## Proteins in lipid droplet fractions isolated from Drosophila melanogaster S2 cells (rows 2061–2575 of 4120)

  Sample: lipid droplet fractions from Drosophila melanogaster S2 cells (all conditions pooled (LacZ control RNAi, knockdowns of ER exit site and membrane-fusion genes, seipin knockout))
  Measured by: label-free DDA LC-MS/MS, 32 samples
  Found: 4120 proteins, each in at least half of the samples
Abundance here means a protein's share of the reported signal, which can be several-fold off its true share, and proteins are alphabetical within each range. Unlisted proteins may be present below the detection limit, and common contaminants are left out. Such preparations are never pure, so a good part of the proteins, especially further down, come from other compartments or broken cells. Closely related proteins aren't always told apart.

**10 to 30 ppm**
symbol,description
152078_at,glutaryl-CoA dehydrogenase (ETF)
Acat1,"Acetyl-CoA acetyltransferase 1, isoform A"
Alg12,"Dol-P-Man:Man(7)GlcNAc(2)-PP-Dol alpha-1,6-mannosyltransferase"
Als2,Alsin homolog
Alsin2,Putative RNA-binding protein Alsin2
anon-21Ca,RE22315p
anon-WO0140519.201,LD40944p
Anp32a,Acidic leucine-rich nuclear phosphoprotein 32 family member A
AP-1sigma,AP-1sigma
Ar1,Aldo-keto reductase 1B
Argk2,arginine kinase
Arl4,ADP-ribosylation factor-like protein 11
armi,Probable RNA helicase armi
Asun,Protein asunder
Atg14,Autophagy-related 14
Atg4a,"Autophagy-specific gene 4, isoform B"
Atg5,Autophagy protein 5
Atg6,Beclin-1-like protein
atms,Antimeros
aur,Aurora
barr,Condensin complex subunit 2
BCAS2,Pre-mRNA-splicing factor SPF27
BcDNA.GH02384,BcDNA.GH02384
BcDNA:AT09463,"Uncharacterized protein, isoform A"
BcDNA:RE01432,RE01432p
BcDNA:RE30174,CG16985 protein
BcDNA:RH61042,FI09328p
BcDNA:SD21019,Guanine nucleotide-binding protein subunit alpha
Bdbt,Protein Bride of doubletime
BEAF-32,Boundary element associated factor
Best1,Bestrophin 1
BEST:CK00496,"Uncharacterized protein, isoform A"
BEST:LD29336,CG8326-PA
Bet1,"Bet1, isoform A"
beta4GalT7,"Beta-1,4-galactosyltransferase 7"
betaTub97EF,"Beta-Tubulin at 97EF, isoform B"
BG:DS09217.4,"CG3793, isoform A"
blow,"Blown fuse, isoform B"
bonsai,Small ribosomal subunit protein uS15m
BoYb,Putative ATP-dependent RNA helicase BoYb
brn,"Beta-1,3-galactosyltransferase brn"
bur,Burgundy
bys,Bystin
ca,Claret
Cad87A,Cadherin-87A
CalpB,Calpain-B
CaMKII,Calcium/calmodulin-dependent protein kinase type II alpha chain
CanB2/CanB,Calcineurin subunit B type 2
Caper,"CG11266, isoform A"
car,Vacuolar protein sorting-associated protein 33A
Ccdc56,"Cytochrome c oxidase assembly factor 3, mitochondrial"
Ccm3,Cerebral cavernous malformation 3
CDC40,Pre-mRNA-processing factor 17
CG10188,"CG10188, isoform A"
CG10417,Probable protein phosphatase CG10417
CG11005,Trichohyalin
CG1146,"CG1146, isoform A"
CG1161,Uncharacterized protein CG1161
CG12004,"CG12004, isoform A"
CG12065,"CG12065, isoform C"
CG12082,Ubiquitin carboxyl-terminal hydrolase
CG1218,Histone PARylation factor 1-like
CG12258,LD33178p
CG12746,"CG12746, isoform B"
CG12822,"CG12822, isoform B"
CG13117,"CG13117, isoform A"
CG1358-RB,"CG1358, isoform A"
CG15118,"CG15118, isoform D"
CG15187,"CG33097, isoform A"
CG1542,Probable rRNA-processing protein EBP2 homolog
CG15892,"Uncharacterized protein, isoform A"
CG1677-RA,"CG1677, isoform A"
CG17271-RB,"CG17271, isoform A"
CG17746,"CG17746, isoform A"
CG17883,"CG17883, isoform A"
CG18178,"CG18178, isoform A"
CG18490,"CG42671, isoform B"
CG2519,"CG2519, isoform B"
CG2862,"CG2862, isoform B"
CG2915-RB,"CG2915, isoform A"
CG2991,"CG2991, isoform A"
CG30493;CG30496;l(2)08492,RE73310p
CG31188,"CG33722, isoform B"
CG32158-RE,"CG42514, isoform A"
cg3225,RNA helicase
CG33096,"CG33096, isoform C"
CG33129,"CG33129, isoform A"
CG33170,"CG33170, isoform B"
CG33714,"CG33714, isoform A"
CG34039-RA,IP19808p
CG34317-RA,"CG7950, isoform A"
CG3651-RA,"CG3651, isoform C"
CG4098-PA,Nudix hydrolase domain-containing protein
CG41099,"CG41099, isoform B"
CG4230,"CG4230, isoform A"
CG4364,Pescadillo homolog
CG4365,"CG4365, isoform C"
CG4564,"CG43736, isoform I"
CG4572-RC,"CG4572, isoform A"
CG4829-RA,"CG4829, isoform D"
CG5253,LD12377p
CG5521,Probable Rho GTPase-activating protein CG5521
CG5641,Interleukin enhancer-binding factor 2 homolog
CG5645,Protein KRI1 homolog
CG5776,"CG5776, isoform A"
CG5969,Vacuolar ATPase assembly integral membrane protein VMA21 homolog
CG6073,Protein HGH1 homolog
CG6479-RA,"CG6479, isoform C"
CG6550,Threonylcarbamoyladenosine tRNA methylthiotransferase
CG6693,J domain-containing protein CG6693
CG6724,Ribosome biogenesis protein WDR12 homolog
CG7029,"CG7029, isoform A"
CG7065,Uncharacterized protein CG7065
CG7218,Protein TAPT1 homolog
CG7477,RE59232p
CG7611,WD repeat-containing protein 26 homolog
CG7656-RA,"CG7656, isoform D"
CG7872,DnaJ homolog subfamily C member 25 homolog
CG7956-RA,"CG7956, isoform A"
CG8036,"CG8036, isoform B"
CG8185,LD40680p
CG8188,Ubiquitin-conjugating enzyme E2 S
CG8290,"CG8290, isoform A"
CG8611,Probable ATP-dependent RNA helicase CG8611
CG8920-RD,"CG8920, isoform B"
CG9132,NECAP-like protein CG9132
cg9143,ATP-dependent RNA helicase
CG9172,"CG9172, isoform A"
CG9205,"CG9205, isoform A"
CG9231,UPF0389 protein CG9231
CG9331,"CG9331, isoform C"
cg9346,U2 snRNP-associated SURP motif-containing protein
CG9934,"CG9934, isoform A"
CG9951,Coiled-coil domain-containing protein 22 homolog
chic,Profilin
CHKov2,CHK domain ov2
Chpf,Hexosyltransferase
ck,Myosin-VIIa
ClC-c,"Chloride channel-c, isoform C"
clt,Cricklet
Col4a1,Collagen alpha-1(IV) chain
comt,Vesicle-fusing ATPase 1
Coq5,"2-methoxy-6-polyprenyl-1,4-benzoquinol methylase, mitochondrial"
crn,Protein crooked neck
crol,"Crooked legs, isoform D"
CSN5,COP9 signalosome complex subunit 5
CT18477,GH08155p
Ctl1,Choline transporter-like 1
Ctns,Cystinosin
cutlet,Chromosome transmission fidelity protein 18 homolog
Cwc25,Cwc25
CycH,Cyclin H
Cyp12d1-d,"Probable cytochrome P450 12d1 distal, mitochondrial"
Cyp6u1,Probable cytochrome P450 6u1
dalao,DALAO protein
Dark,Apoptosome protein Dark
DCTN4-p62,Dynactin subunit 4
Dgkepsilon,Diacyl glycerol kinase epsilon
dgt1,Dim gamma-tubulin 1
dia,Protein diaphanous
Dlc90F,Dynein light chain Tctex-type
dlt,Protein disks lost
Dmel\CG10337,ascorbate ferrireductase (transmembrane)
Dmel\CG10859,GH14707p
Dmel\CG1105,LD44267p
Dmel\CG11123,RH42110p
Dmel\CG12093,AT02196p
Dmel\CG12499,Nucleolar pre-ribosomal-associated protein 1
Dmel\CG14210,Coiled-coil domain-containing protein 86
Dmel\CG14650,LD26442p
Dmel\CG14712,LD43047p
Dmel\CG14971,FI19868p1
Dmel\CG15012,GEO04055p1
Dmel\CG15879,AB hydrolase-1 domain-containing protein
Dmel\CG1635,LD44914p
Dmel\CG1671,LD47550p
Dmel\CG16787,FI07217p
Dmel\CG17597,propanoyl-CoA C-acyltransferase
Dmel\CG18528,RE57978p
Dmel\CG2124,CG2124
Dmel\CG2794,Carbohydrate kinase PfkB domain-containing protein
Dmel\CG2931,RNA-binding protein 42
Dmel\CG2972,RNA-binding protein NOB1
Dmel\CG30059,SD03412p
Dmel\CG3040,GM01152p
Dmel\CG3071,U3 small nucleolar RNA-associated protein 15 homolog
Dmel\CG31548,Ketoreductase domain-containing protein
Dmel\CG3163,LD24355p
Dmel\CG3335,RRM domain-containing protein
Dmel\CG3500,Protein TEX261
Dmel\CG3803,RE54691p
Dmel\CG42284,"Uncharacterized protein, isoform D"
Dmel\CG5039,GEO09012p1
Dmel\CG5346,FI07970p
Dmel\CG5377,FI07666p
Dmel\CG5399,GH25158p
Dmel\CG6195,AT06125p
Dmel\CG6937,RRM domain-containing protein
Dmel\CG7246,RE67794p
Dmel\CG7382,Mitochondrial import inner membrane translocase subunit Tim21
Dmel\CG8460,Chitinase domain-containing protein 1
Dmel\CG8915,FI18001p1
Dmel\CG9304,"Uncharacterized protein, isoform A"
Dmel\CG9372,Phenoloxidase-activating factor 2
Dmel\CG9578,TIP41-like protein
Dmel\CG9581,GH19483p
Dmtn,"CG1021, isoform G"
Dnz1,Palmitoyltransferase
Dph2,2-(3-amino-3-carboxypropyl)histidine synthase subunit 2
Dredd,Caspase-8
DUBAI,"CG8830, isoform A"
east,"Enhanced adult sensory threshold, isoform B"
ECSIT,"Evolutionarily conserved signaling intermediate in Toll pathway, mitochondrial"
Efr,Endoplasmic reticulum GDP-fucose transporter
EG:8D8.3,"CG12773, isoform B"
Ehbp1,"CG15609, isoform D"
eIF-1A,"Eukaryotic initiation factor 1A, isoform A"
eIF2B-epsilon,EIF2B-epsilon protein
eIF2B-gamma,eIF2B-gamma
eIF5B,Eukaryotic translation initiation factor 5B
ema,Protein CLEC16A homolog
emei,Emei
EndoA,Endophilin-A
Enoph,Enolase-phosphatase E1
Etl1,SWI/SNF-related matrix-associated actin-dependent regulator of chromatin subfamily A containing DEAD/H box 1 homolog
Fer1HCH,Ferritin heavy chain
fl(2)d,Pre-mRNA-splicing regulator female-lethal(2)D
fliI,Protein flightless-1
flw,Serine/threonine-protein phosphatase beta isoform
FRG1,Protein FRG1 homolog
Fur1,"Furin-like protease 1, isoform 1-CRR"
g,AP-3 complex subunit delta
Gale,UDP-glucose 4-epimerase
GalT4,LD29807p
GC1,Mitochondrial glutamate carrier 2
GCC88,GRIP and coiled-coil domain containing 88 kDa
Gem2,Gem-associated protein 2
Gli,FI18641p1
Gmd,"GDP-mannose 4,6 dehydratase"
Got1,"Glutamate oxaloacetate transaminase 1, isoform A"
Graf,Rho GTPase-activating protein Graf
Grip71,Grip71
Grip75,Gamma-tubulin complex component 4 homolog
Grx5,"Glutaredoxin-related protein 5, mitochondrial"
GstE3,FI01423p
Gug,"Grunge, isoform A"
gwl,Greatwall
gzl,E3 ubiquitin-protein ligase Godzilla
Hacd2,Very-long-chain (3R)-3-hydroxyacyl-CoA dehydratase
Heatr1,HEAT repeat-containing protein 1 homolog
HIP-R/HIP,Hsc70-interacting protein 2
Hip1,"Huntingtin interacting protein 1, isoform B"
Hlc,Helicase
Hou,Houki
how,Protein held out wings
hppy,Mitogen-activated protein kinase kinase kinase kinase
hyx,Hyrax
imd,Protein immune deficiency
Impbeta11,Importin beta11
IntS2,Integrator complex subunit 2
IntS6,Integrator complex subunit 6
IPP,LD06095p
IscU,Iron-sulfur cluster assembly enzyme IscU
JTBR,DJTB-like protein
Kat60,Katanin p60 ATPase-containing subunit A1
kat80,Katanin p80 WD40 repeat-containing subunit B1
l(1)G0196,Inositol hexakisphosphate and diphosphoinositol-pentakisphosphate kinase
l(2)37Bb,FAD-dependent oxidoreductase domain-containing protein 1 homolog
l(2)k01209,Uridine kinase
l(2)k05819,"Lethal (2) k05819, isoform A"
l(2)k14505,"Lethal (2) k14505, isoform A"
l(2)k14710,Lethal (2) k14710
l(2)SH0834,FI06463p
L2HGDH,"L-2-hydroxyglutarate dehydrogenase, mitochondrial"
Letm1,Mitochondrial proton/calcium exchanger protein
Liprin-beta,AT31531p
loj,LD30746p
lolal,Longitudinals lacking protein-like
lsn,Vacuolar-sorting protein SNF8
Madm,Nuclear receptor-binding protein homolog
mago,Protein mago nashi
Mal-A5,"CG30359, isoform B"
Map60,LD02709p
March5,E3 ubiquitin-protein ligase MARCHF5
Mau2,MAU2 chromatid cohesion factor homolog
mbm,Protein mushroom body miniature
Mbs,"Myosin binding subunit, isoform M"
mbt,Serine/threonine-protein kinase PAK mbt
Mcm7,DNA replication licensing factor Mcm7
Mdr49,Multidrug resistance protein homolog 49
mdy,"CG31739, isoform A"
MED15,Mediator of RNA polymerase II transcription subunit 15
MED16,Mediator of RNA polymerase II transcription subunit 16
MED17,Mediator of RNA polymerase II transcription subunit 17
MED18,Mediator of RNA polymerase II transcription subunit 18
MED24,Mediator of RNA polymerase II transcription subunit 24
MED27,Mediator of RNA polymerase II transcription subunit 27
MED4,Mediator of RNA polymerase II transcription subunit 4
MFS14,Putative inorganic phosphate cotransporter
MFS17,"Major facilitator superfamily transporter 17, isoform F"
Miro,Mitochondrial Rho GTPase
mmy,"Mummy, isoform B"
mnd,LD25378p
Mob4,MOB kinase activator-like 4
Moca-cyp,"Moca-cyp, isoform A"
Moe,Moesin/ezrin/radixin homolog 1
MRG15,NuA4 complex subunit EAF3 homolog
mRNA-cap,mRNA-capping enzyme
mRpL24,Large ribosomal subunit protein uL24m
mRpL28,Large ribosomal subunit protein bL28m
mRpL37,Large ribosomal subunit protein mL37
mRpL45,Large ribosomal subunit protein mL45
mRpL46,Mitochondrial ribosomal protein L46
mRpS21,Mitochondrial ribosomal protein S21
mRpS23,Mitochondrial ribosomal protein S23
mRpS26,Small ribosomal subunit protein mS26
mRpS5,"Mitochondrial ribosomal protein S5, isoform A"
mRpS6,Small ribosomal subunit protein bS6m
mRpS9,Mitochondrial ribosomal protein S9
msb1l,LD32040p
msd1,Augmin complex subunit msd1
Msh6,Probable DNA mismatch repair protein Msh6
mst,Protein misato
MTA1-like,"MTA1-like, isoform B"
mtd,"L(3)82Fd, isoform G"
Mtl,AT17867p
mub,"Mushroom-body expressed, isoform I"
mus101,Mutagen-sensitive 101
Nab2,Zinc finger CCCH domain-containing protein 14
Nbr,Exonuclease mut-7 homolog
nclb,Periodic tryptophan protein 1 homolog
ND-24,"NADH dehydrogenase (Ubiquinone) 24 kDa subunit, isoform A"
ND-51,"NADH dehydrogenase [ubiquinone] flavoprotein 1, mitochondrial"
ND-B14,NADH dehydrogenase [ubiquinone] 1 alpha subcomplex subunit 6
ND-B16.6,NADH dehydrogenase [ubiquinone] 1 alpha subcomplex subunit 13
Ndc1,Nucleoporin Ndc1
Nedd4,E3 ubiquitin-protein ligase Nedd-4
nej,"Nejire, isoform B"
NELF-B,Negative elongation factor B
Nemp,Nuclear envelope integral membrane protein
Neos,"Neosin, isoform A"
Nepl19,Neprilysin-like 19
NHP2,H/ACA ribonucleoprotein complex subunit 2
Nnp-1,Ribosomal RNA processing protein 1 homolog
noi,Splicing factor 3A subunit 3
Non2,LD45195p
Nrg,Neuroglian
Nrt,Neurotactin
Nsf2,Vesicle-fusing ATPase 2
nst,Phosphoacetylglucosamine mutase
Nsun2,tRNA (cytosine(34)-C(5))-methyltransferase
Nsun5,28S rRNA (cytosine-C(5))-methyltransferase
Nubpl,Iron-sulfur cluster transfer protein Nubpl
Nup188,Nucleoporin Nup188
Nup35,Nucleoporin Nup35
Nurf-38,Inorganic pyrophosphatase
Nxt1,NTF2-related export protein
OXA1L,BcDNA.GH02220
oxt,Xylosyltransferase oxt
P5cr,Pyrroline-5-carboxylate reductase
pan,"Protein pangolin, isoform J"
Papss,LD25351p
para,"Paralytic, isoform K"
park,E3 ubiquitin-protein ligase parkin
Pask,GH26463p
pcm,5'-3' exoribonuclease 1
PDZ-GEF,Dizzy isoform CII
Pex1,Peroxisomal ATPase PEX1
Pex13,Peroxisomal membrane protein PEX13
Pex16,Peroxisomal membrane protein PEX16
Pex23,Tectonin beta-propeller repeat-containing protein
Pez,"Pez, isoform A"
Pfdn6,Probable prefoldin subunit 6
PGAP5,Metallophosphoesterase 1 homolog
Phm,Peptidylglycine alpha-hydroxylating monooxygenase
Pi3K59F,Phosphatidylinositol 3-kinase
PIG-B,GPI mannosyltransferase 3
PIG-F,Phosphatidylinositol glycan anchor biosynthesis class F
Plekhm1,Pleckstrin homology and RUN domain containing M1
PlexA,"Plexin A, isoform F"
PNKP,FI07206p
Pnn,"Pinin, isoform A"
Poc1,POC1 centriolar protein homolog
PolQ,DNA polymerase theta
PPP4R2r,Serine/threonine-protein phosphatase 4 regulatory subunit 2
promL,Prominin-like protein
Prosalpha4,Proteasome subunit alpha type-7-1
Prosbeta6,Proteasome subunit beta type-1
Prp31,U4/U6 small nuclear ribonucleoprotein Prp31
Prp40,LD24714p
Prp4k,Serine/threonine-protein kinase PRP4 homolog
Psa,Puromycin-sensitive aminopeptidase
Ptp4E,"Protein tyrosine phosphatase 4E, isoform B"
Ptp69D,Tyrosine-protein phosphatase 69D
puc,Puckered
pum,Maternal protein pumilio
Q8MMD2,"Epidermal growth factor receptor pathway substrate clone 15, isoform B"
R5_2R:11947059..11948303,LD33689p
Rab3-GAP,Rab3 GTPase-activating protein non-catalytic subunit
Rabex-5,Rabex-5
RabX1,Chrowded
RanBPM,Ran-binding proteins 9/10 homolog
raptor,Raptor
Rich,Guanine nucleotide exchange factor subunit Rich
Rint1,RINT1-like protein
Ripalpha,RIP-like protein
RNaseX25,Ribonuclease X25
rngo,AT13091p
RnpS1,LD23870p
RpL24-like,Probable ribosome biogenesis protein RLP24
Rpn10,26S proteasome non-ATPase regulatory subunit 4
Rpn11,26S proteasome non-ATPase regulatory subunit 14
Rpn13,Proteasomal ubiquitin receptor ADRM1 homolog
Rrp4,Exosome complex component RRP4
Rrp6,Exosome complex component 10 homolog
Rsf1,RNA-binding protein Rsf1
rswl,Mitochondrial ribonuclease P protein 1 homolog
Rtn4ip1,"NAD(P)H oxidoreductase RTN4IP1, mitochondrial"
SA1,LD34181p
Saysd1,SAYSvFN domain-containing protein 1
Sbf,"SET domain binding factor, isoform B"
sbr,Nuclear RNA export factor 1
SCAP,Sterol regulatory element-binding protein cleavage-activating protein
scat,Vacuolar protein sorting-associated protein 54
Scox,AT19154p
Sema1b,MIP07328p
Sema2a,Semaphorin-2A
Set,Protein SET
Sf3a2,Splicing factor 3A subunit 2
Sfxn1-3,Sideroflexin-1-3
sgg,Protein kinase shaggy
Shark,Tyrosine-protein kinase Shark
SIDL,Trafficking protein particle complex subunit 10
Sirt2,NAD-dependent protein deacetylase Sirt2
Sirup,"Succinate dehydrogenase assembly factor 4, mitochondrial"
siz,Loner ISO1
SKI3,LP07472p
Ski8,Uncharacterized protein
sl,"1-phosphatidylinositol 4,5-bisphosphate phosphodiesterase gamma"
SLC46,Probable peptidoglycan muropeptide transporter SLC46
slmb,LD08669p
Smu1,WD40 repeat-containing protein SMU1
Smyd4-4,Protein-lysine N-methyltransferase SMYD4
snf,U1 small nuclear ribonucleoprotein A
spartin,Protein spartin
spin,Protein spinster
spn-F,Protein spindle-F
sqh,Myosin regulatory light chain sqh
Src64B,Tyrosine-protein kinase Src64B
Ssb-c31a,RNA polymerase II transcriptional coactivator
ssp3,LD01527p
stc,Protein shuttle craft
Strip,AT25231p
Su(dx),E3 ubiquitin-protein ligase Su(dx)
Su(var)2-10,LD27861p
Su(var)2-HP2,"Su(Var)2-HP2, isoform A"
swm,Zinc finger protein swm
Syngr,Synaptogyrin
Synj,phosphoinositide 5-phosphatase
Syx16,Syntaxin 16
Taf9,Transcription initiation factor TFIID subunit 9
tai,"Taiman, isoform F"
Tango9,LP09696p
TBC1D23,TBC1 domain family member 23
Tbcb,Tubulin-binding cofactor B
Tcs1,Threonylcarbamoyl-AMP synthase
Tep2,"Thioester-containing protein 2, isoform F"
Tes,Testin
tex,FI07663p
TfIIFalpha,General transcription factor IIF subunit 1
TH1,Negative elongation factor D
thoc7,THO complex protein 7
Tig,Tiggrin
Tim17b,"Translocase of the inner mitochondrial membrane 17b, isoform A"
Tpc1,"CG6608, isoform A"
Trc8,Protein TRC8 homolog
Trpml,SD02261p
TrpRS,"Tryptophan--tRNA ligase, cytoplasmic"
Trs20,Probable trafficking protein particle complex subunit 2
Trs33,Trafficking protein particle complex subunit 6B
Tsc1,LD23779p
tsu,RNA-binding protein 8A
tws,Protein phosphatase PP2A 55 kDa regulatory subunit
U2A,Probable U2 small nuclear ribonucleoprotein A'
U3-55K,LD17611p
Uba5,Ubiquitin-like modifier-activating enzyme 5
Ubc2,Ubiquitin-conjugating enzyme E2-24 kDa
Ube4A,Ubiquitin conjugation factor E4 A
UBL3,LD03728p
Ubr1,E3 ubiquitin-protein ligase UBR1
unc-104,Kinesin-like protein unc-104
Upf3,FI21285p1
UQCR-6.4,GEO11443p1
Usp32,Ubiquitin carboxyl-terminal hydrolase 32
Usp39,Ubiquitin carboxyl-terminal hydrolase 39
uzip,Protein unzipped
ValRS-m,valine--tRNA ligase
VhaM9.7-b,V-type proton ATPase subunit
vih,Ubiquitin-conjugating enzyme E2 C
Vps16B,Vacuolar protein sorting-associated protein 16B
Vps33B,Vacuolar protein sorting 33B
Vps50,FI23003p1
vret,Protein vreteno
Vti1b,FI17308p1
waw,"Translation factor waclaw, mitochondrial"
wdp,Protein windpipe
Wdr82,WD repeat-containing protein 82
Wnt5,Protein Wnt-5
Wsck,Putative inactive tyrosine-protein kinase Wsck
xit,"Probable dolichyl pyrophosphate Glc1Man9GlcNAc2 alpha-1,3-glucosyltransferase"
XRCC1,FI04011p
Zcchc7,Zinc finger CCHC domain-containing protein 7
Zip102B,"CG2177, isoform A"
Zpr1,Zinc finger protein ZPR1
Zwilch,Protein zwilch